**PBANKA_1217700 ATP-dependent RNA helicase DDX6 in Plasmodium berghei**

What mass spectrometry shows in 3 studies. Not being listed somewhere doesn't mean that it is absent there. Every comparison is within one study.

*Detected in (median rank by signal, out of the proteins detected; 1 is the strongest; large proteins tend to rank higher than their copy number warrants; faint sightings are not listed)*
• zygotes: rank 68 of 1200 (1 study)
• schizonts: rank 450 of 1800 (1 study)

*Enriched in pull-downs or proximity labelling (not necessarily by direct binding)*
• anti-RFP pull-downs from Plasmodium berghei ANKA gametocytes; mCherry-PP1c pull-down vs wild-type control pull-down: 2.9× (n=5)